## Escherichia coli yceH – UPF0502 protein YceH

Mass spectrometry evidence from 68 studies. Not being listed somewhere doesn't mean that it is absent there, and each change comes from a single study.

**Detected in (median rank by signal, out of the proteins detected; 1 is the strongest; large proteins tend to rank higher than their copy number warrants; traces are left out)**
• cultured cells (Escherichia coli with Escherichia virus T7) | rank 760 of 2700 (1 study)
• biofilm | rank 790 of 2100 (2 studies, 760 to 820)
• cultured cells (Escherichia coli with Escherichia phage hildybeyeler) | rank 840 of 2400 (1 study)
• cultured cells | rank 730 of 1800 (59 studies, middle half 580 to 830)
• cultured cells (Escherichia coli with Eggerthella lenta) | rank 660 of 1300 (1 study)
• cultured cells (Escherichia coli with Piromyces finnis) | rank 800 of 1600 (1 study)

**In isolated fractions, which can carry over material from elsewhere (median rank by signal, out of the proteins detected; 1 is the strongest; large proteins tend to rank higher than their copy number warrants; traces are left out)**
• cultured cells, soluble high molecular weight fraction | rank 430 of 1800 (1 study)
• culture medium (Escherichia phage lambda with Escherichia coli) | rank 420 of 1500 (1 study)
• cultured cells, soluble fraction | rank 490 of 2100 (1 study)
• cultured cells, insoluble fraction | rank 650 of 2200 (1 study)

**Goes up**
• Escherichia coli K-12 cultures grown in LB | carbon starvation (4 h in M9 salts without carbon) vs exponential growth in LB | 2.5× (n=2)
• engineered formatotrophic Escherichia coli K4 strains | evolved K4Me1 vs K4e parental strain | 1.7× (n=3)
• engineered formatotrophic Escherichia coli K4 strains | evolved K4Me2 vs K4e parental strain | 1.7× (n=3)
• Escherichia coli BLR(DE3) cells grown in Luria Bertani broth | stationary phase (22 h) vs exponential phase (3 h) | 4× (n=5)
• soluble fraction of E. coli delta metC cells grown in minimal medium to stationary phase | Resc4 expression vs natural metC expression | 1.5× (n=3)
• human SNU-C5 colorectal cancer cells | EPEC-1 TirAA infection (2 h) vs uninfected | 5.6× (n=2)

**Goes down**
• Escherichia coli K-12 MG1655 cells grown in MOPS glucose minimal medium | aerobic vs anaerobic growth, wild type | 1.7× (n=3)
• Escherichia coli K-12 cultures | reduced CM-AMP1 (sub-lethal) vs untreated | 2.3× (n=5)
• Escherichia coli ATCC 25922 cells grown in LB to early stationary phase | corramycin (0.125x MIC) vs DMSO | 1.6× (n=4)
• Escherichia coli BW25113 cells grown in M9 minimal medium | glucose plus casamino acids vs glucose only, wild type | 1.5× (n=3)